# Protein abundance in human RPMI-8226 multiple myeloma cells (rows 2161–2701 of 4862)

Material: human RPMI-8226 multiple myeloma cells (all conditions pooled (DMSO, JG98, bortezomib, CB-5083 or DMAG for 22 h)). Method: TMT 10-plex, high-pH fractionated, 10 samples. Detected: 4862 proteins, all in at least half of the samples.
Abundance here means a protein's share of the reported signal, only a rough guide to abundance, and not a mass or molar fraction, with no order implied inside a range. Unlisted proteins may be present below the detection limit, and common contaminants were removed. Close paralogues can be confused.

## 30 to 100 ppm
- ABCB7 (Iron-sulfur clusters transporter ABCB7, mitochondrial)
- ABCB8 (Mitochondrial potassium channel ATP-binding subunit)
- ABHD16A (Phosphatidylserine lipase ABHD16A)
- ACAP2 (Arf-GAP with coiled-coil, ANK repeat and PH domain-containing protein 2)
- ACBD6 (Acyl-CoA-binding domain-containing protein 6)
- ACOT13 (Acyl-coenzyme A thioesterase 13)
- ACSS1 (Acetyl-coenzyme A synthetase 2-like, mitochondrial)
- ACTR1A (Alpha-centractin)
- ADAM15 (Disintegrin and metalloproteinase domain-containing protein 15)
- ADPGK (ADP-dependent glucokinase)
- ADPRS (ADP-ribosylhydrolase ARH3)
- AGPAT5 (1-acyl-sn-glycerol-3-phosphate acyltransferase epsilon)
- AHCYL2 (Adenosylhomocysteinase 3)
- AIDA (Axin interactor, dorsalization-associated protein)
- AK1 (Adenylate kinase isoenzyme 1)
- AKAP8L (A-kinase anchor protein 8-like)
- ALDH1B1 (Aldehyde dehydrogenase X, mitochondrial)
- ALDH4A1 (Delta-1-pyrroline-5-carboxylate dehydrogenase, mitochondrial)
- ALDH5A1 (Succinate-semialdehyde dehydrogenase, mitochondrial)
- AP1G1 (AP-1 complex subunit gamma-1)
- AP2M1 (AP-2 complex subunit mu)
- APOBEC3B (DNA dC->dU-editing enzyme APOBEC-3B)
- AQR (RNA helicase aquarius)
- ARID4B (AT-rich interactive domain-containing protein 4B)
- ARIH2 (E3 ubiquitin-protein ligase ARIH2)
- ARL6IP4 (ADP-ribosylation factor-like protein 6-interacting protein 4)
- ARPC2 (Actin-related protein 2/3 complex subunit 2)
- ARPC4 (Actin-related protein 2/3 complex subunit 4)
- ARPC5L (Actin-related protein 2/3 complex subunit 5-like protein)
- ASL (Argininosuccinate lyase)
- ATAD3B (ATPase family AAA domain-containing protein 3B)
- ATF1 (Cyclic AMP-dependent transcription factor ATF-1)
- ATL2 (Atlastin-2)
- ATM (Serine-protein kinase ATM)
- ATP2C1 (Calcium-transporting ATPase type 2C member 1)
- AUP1 (Lipid droplet-regulating VLDL assembly factor AUP1)
- AURKB (Aurora kinase B)
- AZGP1 (Zinc-alpha-2-glycoprotein)
- B3GAT3 (Galactosylgalactosylxylosylprotein 3-beta-glucuronosyltransferase 3)
- BCCIP (BRCA2 and CDKN1A-interacting protein)
- BCKDHA (2-oxoisovalerate dehydrogenase subunit alpha, mitochondrial)
- BHLHA15 (Class A basic helix-loop-helix protein 15)
- BICD2 (Protein bicaudal D homolog 2)
- BIN2 (Bridging integrator 2)
- BNIP1 (Vesicle transport protein SEC20)
- BOD1L1 (Biorientation of chromosomes in cell division protein 1-like 1)
- BRK1 (Protein BRICK1)
- BROX (BRO1 domain-containing protein BROX)
- BUB1B (Mitotic checkpoint serine/threonine-protein kinase BUB1 beta)
- BYSL (Bystin)
- CARHSP1 (Calcium-regulated heat-stable protein 1)
- CARM1 (Histone-arginine methyltransferase CARM1)
- CASP4 (Caspase-4)
- CBFB (Core-binding factor subunit beta)
- CBX4 (E3 SUMO-protein ligase CBX4)
- CBX8 (Chromobox protein homolog 8)
- CCDC137 (Coiled-coil domain-containing protein 137)
- CCDC22 (Coiled-coil domain-containing protein 22)
- CCDC25 (Coiled-coil domain-containing protein 25)
- CCDC51 (Mitochondrial potassium channel)
- CCPG1 (Cell cycle progression protein 1)
- CD2AP (CD2-associated protein)
- CDC16 (Cell division cycle protein 16 homolog)
- CDK5 (Cyclin-dependent kinase 5)
- CDK9 (Cyclin-dependent kinase 9)
- CELF2 (CUGBP Elav-like family member 2)
- CENPE (Centromere-associated protein E)
- CERS2 (Ceramide synthase 2)
- CERT1 (Ceramide transfer protein)
- CHCHD6 (MICOS complex subunit MIC25)
- CHD1L (Chromodomain-helicase-DNA-binding protein 1-like)
- CHD2 (Chromodomain-helicase-DNA-binding protein 2)
- CHMP1A (Charged multivesicular body protein 1a)
- CHMP1B (Charged multivesicular body protein 1b)
- CHP1 (Calcineurin B homologous protein 1)
- CIAO1 (Probable cytosolic iron-sulfur protein assembly protein CIAO1)
- CKAP2 (Cytoskeleton-associated protein 2)
- CKB (Creatine kinase B-type)
- CLIP1 (CAP-Gly domain-containing linker protein 1)
- CLPTM1 (Putative lipid scramblase CLPTM1)
- CMAS (N-acylneuraminate cytidylyltransferase)
- CMC1 (COX assembly mitochondrial protein homolog)
- CMC2 (COX assembly mitochondrial protein 2 homolog)
- COG5 (Conserved oligomeric Golgi complex subunit 5)
- COMMD3 (COMM domain-containing protein 3)
- COPS5 (COP9 signalosome complex subunit 5)
- COPS8 (COP9 signalosome complex subunit 8)
- COQ7 (NADPH-dependent 3-demethoxyubiquinone 3-hydroxylase, mitochondrial)
- COX7A2 (Cytochrome c oxidase subunit 7A2, mitochondrial)
- COX7A2L (Cytochrome c oxidase subunit 7A2-like, mitochondrial)
- CPPED1 (Serine/threonine-protein phosphatase CPPED1)
- CPSF2 (Cleavage and polyadenylation specificity factor subunit 2)
- CRLF3 (Cytokine receptor-like factor 3)
- CRYZ (Quinone oxidoreductase)
- CSTF1 (Cleavage stimulation factor subunit 1)
- CSTF3 (Cleavage stimulation factor subunit 3)
- CT45A10/CT45A3/CT45A1/… (Cancer/testis antigen family 45 member A10)
- CTSC (Dipeptidyl peptidase 1)
- CTSD (Cathepsin D)
- CUL3 (Cullin-3)
- CUX1 (Homeobox protein cut-like 1)
- CYBC1 (Cytochrome b-245 chaperone 1)
- DAPP1 (Dual adapter for phosphotyrosine and 3-phosphotyrosine and 3-phosphoinositide)
- DCAF13 (DDB1- and CUL4-associated factor 13)
- DCTN4 (Dynactin subunit 4)
- DCUN1D1 (DCN1-like protein 1)
- DDX20 (Probable ATP-dependent RNA helicase DDX20)
- DESI1 (Desumoylating isopeptidase 1)
- DHRS1 (Dehydrogenase/reductase SDR family member 1)
- DNAJB2 (DnaJ homolog subfamily B member 2)
- DNPEP (Aspartyl aminopeptidase)
- DOCK10 (Dedicator of cytokinesis protein 10)
- DRG2 (Developmentally-regulated GTP-binding protein 2)
- DUSP23 (Dual specificity protein phosphatase 23)
- EARS2 (Nondiscriminating glutamyl-tRNA synthetase EARS2, mitochondrial)
- EEFSEC (Selenocysteine-specific elongation factor)
- EHMT1 (Histone-lysine N-methyltransferase EHMT1)
- EIF1AD (Probable RNA-binding protein EIF1AD)
- ELL (RNA polymerase II elongation factor ELL)
- ELP1 (Elongator complex protein 1)
- EMC10 (ER membrane protein complex subunit 10)
- EMC7 (Endoplasmic reticulum membrane protein complex subunit 7)
- EMC8 (ER membrane protein complex subunit 8)
- EMG1 (Ribosomal RNA small subunit methyltransferase NEP1)
- ENDOD1 (Endonuclease domain-containing 1 protein)
- EPS15L1 (Epidermal growth factor receptor substrate 15-like 1)
- EPSTI1 (Epithelial-stromal interaction protein 1)
- ERAL1 (GTPase Era, mitochondrial)
- ERBIN (Erbin)
- ERN1 (Serine/threonine-protein kinase/endoribonuclease IRE1)
- ETFDH (Electron transfer flavoprotein-ubiquinone oxidoreductase, mitochondrial)
- EVI2B (Protein EVI2B)
- EXD2 (Exonuclease 3'-5' domain-containing protein 2)
- EXOC1 (Exocyst complex component 1)
- EXOSC1 (Exosome complex component CSL4)
- EXOSC2 (Exosome complex component RRP4)
- EXOSC3 (Exosome complex component RRP40)
- EXOSC5 (Exosome complex component RRP46)
- EXOSC7 (Exosome complex component RRP42)
- FAM98B (Protein FAM98B)
- FAU (Ubiquitin-like FUBI-ribosomal protein eS30 fusion protein)
- FDXR (NADPH:adrenodoxin oxidoreductase, mitochondrial)
- FECH (Ferrochelatase, mitochondrial)
- FHL1 (Four and a half LIM domains protein 1)
- FNBP1 (Formin-binding protein 1)
- FTH1 (Ferritin heavy chain)
- FXR2 (RNA-binding protein FXR2)
- FYTTD1 (UAP56-interacting factor)
- GAS7 (Growth arrest-specific protein 7)
- GBA1 (Lysosomal acid glucosylceramidase)
- GCC1 (GRIP and coiled-coil domain-containing protein 1)
- GEMIN8 (Gem-associated protein 8)
- GHDC (GH3 domain-containing protein)
- GHITM (Growth hormone-inducible transmembrane protein)
- GIT1 (ARF GTPase-activating protein GIT1)
- GLA (Alpha-galactosidase A)
- GLB1 (Beta-galactosidase)
- GLE1 (mRNA export factor GLE1)
- GLYR1 (Cytokine-like nuclear factor N-PAC)
- GMPPA (Mannose-1-phosphate guanylyltransferase regulatory subunit alpha)
- GNA13 (Guanine nucleotide-binding protein subunit alpha-13)
- GNL3L (Guanine nucleotide-binding protein-like 3-like protein)
- GOLGA3 (Golgin subfamily A member 3)
- GOLM1 (Golgi membrane protein 1)
- GOLPH3 (Golgi phosphoprotein 3)
- GOLPH3L (Golgi phosphoprotein 3-like)
- GON7 (EKC/KEOPS complex subunit GON7)
- GORASP2 (Golgi reassembly-stacking protein 2)
- GPATCH11 (G patch domain-containing protein 11)
- GPD1L (Glycerol-3-phosphate dehydrogenase 1-like protein)
- GPR108 (Protein GPR108)
- GPRIN3 (G protein-regulated inducer of neurite outgrowth 3)
- GPX1 (Glutathione peroxidase 1)
- GRN (Progranulin)
- GRSF1 (G-rich sequence factor 1)
- GTF3C3 (General transcription factor 3C polypeptide 3)
- GTF3C4 (General transcription factor 3C polypeptide 4)
- GTPBP1 (GTP-binding protein 1)
- GTSF1 (Gametocyte-specific factor 1)
- GYS1 (Glycogen [starch] synthase, muscle)
- HACD3 (Very-long-chain (3R)-3-hydroxyacyl-CoA dehydratase 3)
- HARS2 (Histidine--tRNA ligase, mitochondrial)
- HDDC3 (Guanosine-3',5'-bis(diphosphate) 3'-pyrophosphohydrolase MESH1)
- HEATR3 (HEAT repeat-containing protein 3)
- HEBP2 (Heme-binding protein 2)
- HGH1 (Protein HGH1 homolog)
- HMG20A (High mobility group protein 20A)
- HMGCL (Hydroxymethylglutaryl-CoA lyase, mitochondrial)
- HMGN4 (High mobility group nucleosome-binding domain-containing protein 4)
- HSD17B12 (Very-long-chain 3-oxoacyl-CoA reductase)
- HSD17B8 ((3R)-3-hydroxyacyl-CoA dehydrogenase)
- HSPBP1 (Hsp70-binding protein 1)
- HYPK (Huntingtin-interacting protein K)
- IFT27 (Intraflagellar transport protein 27 homolog)
- IKBIP (Inhibitor of nuclear factor kappa-B kinase-interacting protein)
- IKBKG (NF-kappa-B essential modulator)
- IKZF1 (DNA-binding protein Ikaros)
- ILK (Scaffold protein ILK)
- INCENP (Inner centromere protein)
- INPP5D (Phosphatidylinositol 3,4,5-trisphosphate 5-phosphatase 1)
- INTS3 (Integrator complex subunit 3)
- IPO4 (Importin-4)
- IRF9 (Interferon regulatory factor 9)
- ISCA1 (Iron-sulfur cluster assembly 1 homolog, mitochondrial)
- ISY1 (Pre-mRNA-splicing factor ISY1 homolog)
- ITGB5 (Integrin beta-5)
- JPT1 (Jupiter microtubule associated homolog 1)
- JUP (Junction plakoglobin)
- KCTD5 (BTB/POZ domain-containing protein KCTD5)
- KDM2A (Lysine-specific demethylase 2A)
- KDM3B (Lysine-specific demethylase 3B)
- KDSR (3-ketodihydrosphingosine reductase)
- KMT2B (Histone-lysine N-methyltransferase 2B)
- KNOP1 (Lysine-rich nucleolar protein 1)
- LAMP2 (Lysosome-associated membrane glycoprotein 2)
- LARS2 (Leucine--tRNA ligase, mitochondrial)
- LAS1L (Ribosomal biogenesis protein LAS1L)
- LIN7C (Protein lin-7 homolog C)
- LMF2 (Lipase maturation factor 2)
- LNPK (Endoplasmic reticulum junction formation protein lunapark)
- LPCAT1 (Lysophosphatidylcholine acyltransferase 1)
- LPL (Lipoprotein lipase)
- LRWD1 (Leucine-rich repeat and WD repeat-containing protein 1)
- LSM14A (Protein LSM14 homolog A)
- LSM14B (Protein LSM14 homolog B)
- LSM5 (U6 snRNA-associated Sm-like protein LSm5)
- LSM7 (U6 snRNA-associated Sm-like protein LSm7)
- LTV1 (Protein LTV1 homolog)
- LYRM7 (Complex III assembly factor LYRM7)
- LZTFL1 (Leucine zipper transcription factor-like protein 1)
- MAK16 (Protein MAK16 homolog)
- MAP7D1 (MAP7 domain-containing protein 1)
- MAPK1 (Mitogen-activated protein kinase 1)
- MAPK14 (Mitogen-activated protein kinase 14)
- MDN1 (Midasin)
- ME1 (NADP-dependent malic enzyme)
- MED1 (Mediator of RNA polymerase II transcription subunit 1)
- METTL1 (tRNA (guanine-N(7)-)-methyltransferase)
- MIX23 (Protein MIX23)
- MLKL (Mixed lineage kinase domain-like protein)
- MOB3A (MOB kinase activator 3A)
- MORC3 (MORC family CW-type zinc finger protein 3)
- MPHOSPH6 (M-phase phosphoprotein 6)
- MPZL1 (Myelin protein zero-like protein 1)
- MRPL14 (Large ribosomal subunit protein uL14m)
- MRPL16 (Large ribosomal subunit protein uL16m)
- MRPL18 (Large ribosomal subunit protein uL18m)
- MRPL19 (Large ribosomal subunit protein bL19m)
- MRPL2 (Large ribosomal subunit protein uL2m)
- MRPL41 (Large ribosomal subunit protein mL41)
- MRPL43 (Large ribosomal subunit protein mL43)
- MRPL46 (Large ribosomal subunit protein mL46)
- MRPL49 (Large ribosomal subunit protein mL49)
- MRPL57 (Large ribosomal subunit protein mL63)
- MRPL58 (Large ribosomal subunit protein mL62)
- MRPS16 (Small ribosomal subunit protein bS16m)
- MRPS21 (Small ribosomal subunit protein bS21m)
- MRPS25 (Small ribosomal subunit protein mS25)
- MRPS31 (Small ribosomal subunit protein mS31)
- MRPS34 (Small ribosomal subunit protein mS34)
- MRPS6 (Small ribosomal subunit protein bS6m)
- MRPS7 (Small ribosomal subunit protein uS7m)
- MSI2 (RNA-binding protein Musashi homolog 2)
- MTHFS (5-formyltetrahydrofolate cyclo-ligase)
- MTX2 (Metaxin-2)
- MUL1 (Mitochondrial ubiquitin ligase activator of NFKB 1)
- MVD (Diphosphomevalonate decarboxylase)
- MYCBP2 (E3 ubiquitin-protein ligase MYCBP2)
- MYO1D (Unconventional myosin-Id)
- NAGK (N-acetyl-D-glucosamine kinase)
- NBAS (NBAS subunit of NRZ tethering complex)
- NCBP2 (Nuclear cap-binding protein subunit 2)
- NCK1 (SH2/SH3 adapter protein NCK1)
- NCKAP1L (Nck-associated protein 1-like)
- NDUFA11 (NADH dehydrogenase [ubiquinone] 1 alpha subcomplex subunit 11)
- NDUFA13 (NADH dehydrogenase [ubiquinone] 1 alpha subcomplex subunit 13)
- NDUFA2 (NADH dehydrogenase [ubiquinone] 1 alpha subcomplex subunit 2)
- NDUFA3 (NADH dehydrogenase [ubiquinone] 1 alpha subcomplex subunit 3)
- NDUFA7 (NADH dehydrogenase [ubiquinone] 1 alpha subcomplex subunit 7)
- NDUFAF3 (NADH dehydrogenase [ubiquinone] 1 alpha subcomplex assembly factor 3)
- NDUFB1 (NADH dehydrogenase [ubiquinone] 1 beta subcomplex subunit 1)
- NDUFB11 (NADH dehydrogenase [ubiquinone] 1 beta subcomplex subunit 11, mitochondrial)
- NDUFB3 (NADH dehydrogenase [ubiquinone] 1 beta subcomplex subunit 3)
- NDUFB5 (NADH dehydrogenase [ubiquinone] 1 beta subcomplex subunit 5, mitochondrial)
- NDUFB7 (NADH dehydrogenase [ubiquinone] 1 beta subcomplex subunit 7)
- NDUFB8 (NADH dehydrogenase [ubiquinone] 1 beta subcomplex subunit 8, mitochondrial)
- NDUFS5 (NADH dehydrogenase [ubiquinone] iron-sulfur protein 5)
- NECTIN1 (Nectin-1)
- NELFA (Negative elongation factor A)
- NFATC2 (Nuclear factor of activated T-cells, cytoplasmic 2)
- NFIC (Nuclear factor 1 C-type)
- NFKB1 (Nuclear factor NF-kappa-B p105 subunit)
- NGDN (Neuroguidin)
- NIF3L1 (NIF3-like protein 1)
- NIT1 (Deaminated glutathione amidase)
- NKAP (NF-kappa-B-activating protein)
- NOC3L (Nucleolar complex protein 3 homolog)
- NOL11 (Nucleolar protein 11)
- NOL3 (Nucleolar protein 3)
- NOL9 (Polynucleotide 5'-hydroxyl-kinase NOL9)
- NOM1 (Nucleolar MIF4G domain-containing protein 1)
- NPC2 (NPC intracellular cholesterol transporter 2)
- NPM3 (Nucleoplasmin-3)
- NPTN (Neuroplastin)
- NQO1 (NAD(P)H dehydrogenase [quinone] 1)
- NQO2 (Ribosyldihydronicotinamide dehydrogenase [quinone])
- NSA2 (Ribosome biogenesis protein NSA2 homolog)
- NSUN4 (5-cytosine rRNA methyltransferase NSUN4)
- NUBP2 (Cytosolic Fe-S cluster assembly factor NUBP2)
- NUDT9 (ADP-ribose pyrophosphatase, mitochondrial)
- NUF2 (Kinetochore protein Nuf2)
- NUP133 (Nuclear pore complex protein Nup133)
- NUP85 (Nuclear pore complex protein Nup85)
- NUSAP1 (Nucleolar and spindle-associated protein 1)
- OAS3 (2'-5'-oligoadenylate synthase 3)
- OAT (Ornithine aminotransferase, mitochondrial)
- OGFR (Opioid growth factor receptor)
- OPTN (Optineurin)
- ORC1 (Origin recognition complex subunit 1)
- ORC3 (Origin recognition complex subunit 3)
- OSBPL9 (Oxysterol-binding protein-related protein 9)
- P2RX7 (P2X purinoceptor 7)
- PAAF1 (Proteasomal ATPase-associated factor 1)
- PACSIN2 (Protein kinase C and casein kinase substrate in neurons protein 2)
- PAGE5 (P antigen family member 5)
- PAIP2 (Polyadenylate-binding protein-interacting protein 2)
- PAK1IP1 (p21-activated protein kinase-interacting protein 1)
- PALS2 (Protein PALS2)
- PARP9 (Protein mono-ADP-ribosyltransferase PARP9)
- PCF11 (Pre-mRNA cleavage complex 2 protein Pcf11)
- PCID2 (PCI domain-containing protein 2)
- PCLAF (PCNA-associated factor)
- PCYOX1L (Prenylcysteine oxidase 1-like)
- PDCD2L (Programmed cell death protein 2-like)
- PELO (Protein pelota homolog)
- PEX14 (Peroxisomal membrane protein PEX14)
- PGK2 (Phosphoglycerate kinase 2)
- PHAX (Phosphorylated adapter RNA export protein)
- PHF14 (PHD finger protein 14)
- PHF3 (PHD finger protein 3)
- PHF5A (PHD finger-like domain-containing protein 5A)
- PIGK (GPI-anchor transamidase)
- PIGT (GPI-anchor transamidase component PIGT)
- PIN4 (Peptidyl-prolyl cis-trans isomerase NIMA-interacting 4)
- PLK1 (Serine/threonine-protein kinase PLK1)
- PM20D2 (Xaa-Arg dipeptidase)
- PODXL (Podocalyxin)
- POLA2 (DNA polymerase alpha subunit B)
- POLD3 (DNA polymerase delta subunit 3)
- POLE3 (DNA polymerase epsilon subunit 3)
- POLR1C (DNA-directed RNA polymerases I and III subunit RPAC1)
- POLR1D (DNA-directed RNA polymerases I and III subunit RPAC2)
- POLR1E (DNA-directed RNA polymerase I subunit RPA49)
- POLR2C (DNA-directed RNA polymerase II subunit RPB3)
- POLR2D (DNA-directed RNA polymerase II subunit RPB4)
- POLR2J/POLR2J3/POLR2J2 (DNA-directed RNA polymerase II subunit RPB11-a)
- POLR3A (DNA-directed RNA polymerase III subunit RPC1)
- POLR3C (DNA-directed RNA polymerase III subunit RPC3)
- POLRMT (DNA-directed RNA polymerase, mitochondrial)
- POP7 (Ribonuclease P protein subunit p20)
- POU2F1 (POU domain, class 2, transcription factor 1)
- PPA2 (Inorganic pyrophosphatase 2, mitochondrial)
- PPFIA1 (Liprin-alpha-1)
- PPIL3 (Peptidyl-prolyl cis-trans isomerase-like 3)
- PPIL4 (Peptidyl-prolyl cis-trans isomerase-like 4)
- PPP1CB (Serine/threonine-protein phosphatase PP1-beta catalytic subunit)
- PPP1CC (Serine/threonine-protein phosphatase PP1-gamma catalytic subunit)
- PPP1R14B (Protein phosphatase 1 regulatory subunit 14B)
- PPP1R18 (Phostensin)
- PPP2R5D (Serine/threonine-protein phosphatase 2A 56 kDa regulatory subunit delta isoform)
- PPP4R1 (Serine/threonine-protein phosphatase 4 regulatory subunit 1)
- PPP4R3B (Serine/threonine-protein phosphatase 4 regulatory subunit 3B)
- PRCC (Proline-rich protein PRCC)
- PRKCI (Protein kinase C iota type)
- PRMT3 (Protein arginine N-methyltransferase 3)
- PRPSAP1 (Phosphoribosyl pyrophosphate synthase-associated protein 1)
- PSMB3 (Proteasome subunit beta type-3)
- PSMB9 (Proteasome subunit beta type-9)
- PSMD5 (26S proteasome non-ATPase regulatory subunit 5)
- PSMD9 (26S proteasome non-ATPase regulatory subunit 9)
- PSMG2 (Proteasome assembly chaperone 2)
- PTDSS1 (Phosphatidylserine synthase 1)
- PTP4A2 (Protein tyrosine phosphatase type IVA 2)
- PWP2 (Periodic tryptophan protein 2 homolog)
- QDPR (Dihydropteridine reductase)
- QKI (KH domain-containing RNA-binding protein QKI)
- QSOX2 (Sulfhydryl oxidase 2)
- RAB11FIP5 (Rab11 family-interacting protein 5)
- RAB5B (Ras-related protein Rab-5B)
- RAB9A (Ras-related protein Rab-9A)
- RABEP2 (Rab GTPase-binding effector protein 2)
- RABL3 (Rab-like protein 3)
- RALA (Ras-related protein Ral-A)
- RANBP9 (Ran-binding protein 9)
- RAP1A (Ras-related protein Rap-1A)
- RBBP5 (Retinoblastoma-binding protein 5)
- RBM12B (RNA-binding protein 12B)
- RBM3 (RNA-binding protein 3)
- RBM42 (RNA-binding protein 42)
- RBM45 (RNA-binding protein 45)
- RBX1 (E3 ubiquitin-protein ligase RBX1)
- RECQL5 (ATP-dependent DNA helicase Q5)
- REPIN1 (DNA-binding protein REPIN1)
- RHOT2 (Mitochondrial Rho GTPase 2)
- RIOK1 (Serine/threonine-protein kinase RIO1)
- RNASEH2C (Ribonuclease H2 subunit C)
- RNF114 (E3 ubiquitin-protein ligase RNF114)
- RNF214 (RING finger protein 214)
- RPF2 (Ribosome production factor 2 homolog)
- RPIA (Ribose-5-phosphate isomerase)
- RPL26 (Large ribosomal subunit protein uL24)
- RPS6KA3 (Ribosomal protein S6 kinase alpha-3)
- RPS6KB2 (Ribosomal protein S6 kinase beta-2)
- RRM2 (Ribonucleoside-diphosphate reductase subunit M2)
- RRP7A (Ribosomal RNA-processing protein 7 homolog A)
- RTCA (RNA 3'-terminal phosphate cyclase)
- RUSF1 (RUS family member 1)
- SAMD1 (Sterile alpha motif domain-containing protein 1)
- SAP30BP (SAP30-binding protein)
- SBF1 (Myotubularin-related protein 5)
- SCAF4 (SR-related and CTD-associated factor 4)
- SCAMP2 (Secretory carrier-associated membrane protein 2)
- SCLY (Selenocysteine lyase)
- SCO1 (Protein SCO1 homolog, mitochondrial)
- SCO2 (Protein SCO2 homolog, mitochondrial)
- SDAD1 (Protein SDA1 homolog)
- SEC11C (Signal peptidase complex catalytic subunit SEC11C)
- SEC23IP (SEC23-interacting protein)
- SEC24D (Protein transport protein Sec24D)
- SEH1L (Nucleoporin SEH1)
- SELENOS (Selenoprotein S)
- SELPLG (P-selectin glycoprotein ligand 1)
- SEPTIN11 (Septin-11)
- SETD7 (Histone-lysine N-methyltransferase SETD7)
- SF3B4 (Splicing factor 3B subunit 4)
- SFSWAP (Splicing factor, suppressor of white-apricot homolog)
- SH3BGRL (Adapter SH3BGRL)
- SH3GLB1 (Endophilin-B1)
- SHANK2 (SH3 and multiple ankyrin repeat domains protein 2)
- SLC1A4 (Neutral amino acid transporter A)
- SLC25A11 (Mitochondrial 2-oxoglutarate/malate carrier protein)
- SLC27A4 (Long-chain fatty acid transport protein 4)
- SLC2A1 (Solute carrier family 2, facilitated glucose transporter member 1)
- SLC35B2 (Adenosine 3'-phospho 5'-phosphosulfate transporter 1)
- SLX9 (Ribosome biogenesis protein SLX9 homolog)
- SMAD4 (Mothers against decapentaplegic homolog 4)
- SMAP1 (Stromal membrane-associated protein 1)
- SMARCA2 (SWI/SNF-related matrix-associated actin-dependent regulator of chromatin subfamily A member 2)
- SMPDL3B (Acid sphingomyelinase-like phosphodiesterase 3b)
- SNRNP27 (U4/U6.U5 small nuclear ribonucleoprotein 27 kDa protein)
- SNRPF (Small nuclear ribonucleoprotein F)
- SNX3 (Sorting nexin-3)
- SOAT1 (Sterol O-acyltransferase 1)
- SPATS2 (Spermatogenesis-associated serine-rich protein 2)
- SPC24 (Kinetochore protein Spc24)
- SPEN (Msx2-interacting protein)
- SPINT2 (Kunitz-type protease inhibitor 2)
- SPR (Sepiapterin reductase)
- SRCAP (Helicase SRCAP)
- SSNA1 (Microtubule nucleation factor SSNA1)
- SSR3 (Translocon-associated protein subunit gamma)
- STAG2 (Cohesin subunit SA-2)
- STAT3 (Signal transducer and activator of transcription 3)
- STEEP1 (STING ER exit protein)
- STS (Steryl-sulfatase)
- STX12 (Syntaxin-12)
- STX18 (Syntaxin-18)
- STX7 (Syntaxin-7)
- STXBP1 (Syntaxin-binding protein 1)
- STXBP3 (Syntaxin-binding protein 3)
- SULT1A1/SULT1A4/SULT1A3/… (Sulfotransferase 1A1)
- SUPV3L1 (ATP-dependent RNA helicase SUPV3L1, mitochondrial)
- SYAP1 (Synapse-associated protein 1)
- SYNGR2 (Synaptogyrin-2)
- TACC2 (Transforming acidic coiled-coil-containing protein 2)
- TBC1D10B (TBC1 domain family member 10B)
- TBC1D4 (TBC1 domain family member 4)
- TBC1D5 (TBC1 domain family member 5)
- THEMIS2 (Protein THEMIS2)
- THOC5 (THO complex subunit 5)
- THOC6 (THO complex subunit 6)
- THUMPD3 (tRNA (guanine(6)-N(2))-methyltransferase THUMP3)
- TIMELESS (Protein timeless homolog)
- TIMM8B (Mitochondrial import inner membrane translocase subunit Tim8 B)
- TIMMDC1 (Complex I assembly factor TIMMDC1, mitochondrial)
- TLN2 (Talin-2)
- TMEM109 (Voltage-gated monoatomic cation channel TMEM109)
- TNIP1 (TNFAIP3-interacting protein 1)
- TOMM40 (Mitochondrial import receptor subunit TOM40 homolog)
- TOMM5 (Mitochondrial import receptor subunit TOM5 homolog)
- TOR1B (Torsin-1B)
- TRAPPC3 (Trafficking protein particle complex subunit 3)
- TRAPPC8 (Trafficking protein particle complex subunit 8)
- TRIM26 (Tripartite motif-containing protein 26)
- TRIM56 (E3 ubiquitin-protein ligase TRIM56)
- TRIP4 (Activating signal cointegrator 1)
- TRPT1 (tRNA 2'-phosphotransferase 1)
- TSC22D4 (TSC22 domain family protein 4)
- TTC9C (Tetratricopeptide repeat protein 9C)
- TTN (Titin)
- TUBA1A (Tubulin alpha-1A chain)
- TUBB1 (Tubulin beta-1 chain)
- TXNDC9 (Thioredoxin domain-containing protein 9)
- UBE2Q1 (Ubiquitin-conjugating enzyme E2 Q1)
- UBE2Z (Ubiquitin-conjugating enzyme E2 Z)
- UBE4A (Ubiquitin conjugation factor E4 A)
- UBL4A (Ubiquitin-like protein 4A)
- UBR7 (Putative E3 ubiquitin-protein ligase UBR7)
- UCHL3 (Ubiquitin carboxyl-terminal hydrolase isozyme L3)
- UGDH (UDP-glucose 6-dehydrogenase)
- UPF2 (Regulator of nonsense transcripts 2)
- UPF3B (Regulator of nonsense transcripts 3B)
- USP10 (Ubiquitin carboxyl-terminal hydrolase 10)
- USP3 (Ubiquitin carboxyl-terminal hydrolase 3)
- USP9X (Ubiquitin carboxyl-terminal hydrolase 9X)
- UTP20 (Small subunit processome component 20 homolog)
- UTP4 (U3 small nucleolar RNA-associated protein 4 homolog)
- UTS2 (Urotensin-2)
- VAC14 (Protein VAC14 homolog)
- VIRMA (Protein virilizer homolog)
- VPS28 (Vacuolar protein sorting-associated protein 28 homolog)
- VPS51 (Vacuolar protein sorting-associated protein 51 homolog)
- VWA8 (von Willebrand factor A domain-containing protein 8)
- WDR82 (WD repeat-containing protein 82)
- WTAP (Pre-mRNA-splicing regulator WTAP)
- YBX3 (Y-box-binding protein 3)
- YEATS4 (YEATS domain-containing protein 4)
- YTHDC1 (YTH domain-containing protein 1)
- YTHDC2 (3'-5' RNA helicase YTHDC2)
- ZC3H14 (Zinc finger CCCH domain-containing protein 14)
- ZC3H18 (Zinc finger CCCH domain-containing protein 18)
- ZCCHC17 (Zinc finger CCHC domain-containing protein 17)
- ZFP91 (E3 ubiquitin-protein ligase ZFP91)
- ZFPL1 (Zinc finger protein-like 1)
- ZMYND8 (MYND-type zinc finger-containing chromatin reader ZMYND8)
- ZNF24 (Zinc finger protein 24)
- ZNF281 (Zinc finger protein 281)
- ZNF521/ZNF423 (Zinc finger protein 521)
- ZNF593 (Zinc finger protein 593)
- ZNG1A/ZNG1B/ZNG1E/… (Zinc-regulated GTPase metalloprotein activator 1A)
- ZNRD2 (Protein ZNRD2)